## Anionic metabolites of undisturbed mouse cortex at mid rest phase (HILIC, negative ion mode)

Cortex from mice left undisturbed until six hours after lights on was extracted in cold aqueous methanol. Organic acids, sugar phosphates, nucleotides and free fatty acids were measured by hydrophilic interaction chromatography with mass spectrometry in negative ion mode. These animals are the normal-sleep reference in a study of sickness and recovery sleep.

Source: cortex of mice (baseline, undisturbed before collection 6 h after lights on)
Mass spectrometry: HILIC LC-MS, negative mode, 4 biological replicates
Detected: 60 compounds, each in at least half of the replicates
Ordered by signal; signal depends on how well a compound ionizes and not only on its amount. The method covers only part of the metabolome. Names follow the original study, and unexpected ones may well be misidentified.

Lactic acid
Ascorbic acid
Malic acid
Arachidonic acid
Citric acid
Phosphoethanolamine
D-2-Hydroxyglutaric acid
Succinic acid
Oleic acid
ADP
Pyruvic acid
UMP
Glycerol 3-phosphate
Uridine
GMP
UDP-galactose
N-Acetylneuraminic acid
Docosahexaenoic acid
IMP
ADP-ribose
Glucose 6-phosphate
Fructose 1,6-bisphosphate
N-Acetylglutamine
Glucose 1-phosphate
4-Hydroxyphenyllactic acid
Dihydroxyacetone phosphate or Glyceraldehyde 3-phosphate
UDP
2-Hydroxybutyric acid or 3-Hydroxybutyric acid
3-Hydroxy-3-methylglutaric acid
Iditol
CMP
ATP
Linoleic acid
Guanosine
cAMP
Pseudouridine
Uric acid
3-Phosphoglyceric acid
2-Oxoglutaric acid
Dihomo-gamma-linolenic acid
Ribose 5-phosphate
Asparagine
Glucose 1,6-bisphosphate
Pentadecanoic acid
Sedoheptulose 7-phosphate
N-Acetylglucosamine 1-phosphate
Cystathionine
Cysteinesulfinic acid
cis-Aconitic acid
Orotidine
Orotic acid
Glycylleucine
Allantoin
FA 20:1
N-Acetylmethionine
10-Heptadecenoic acid
6-Phosphogluconic acid
NADH
NADP+
CDP

Lactate dominates, with ascorbate, malate and citrate also prominent, consistent with active glycolysis and the high ascorbate content of brain. Lactate and free arachidonic acid both rise quickly after death through continued glycolysis and phospholipase activity, while ATP is easily degraded, so these levels are sensitive to collection speed.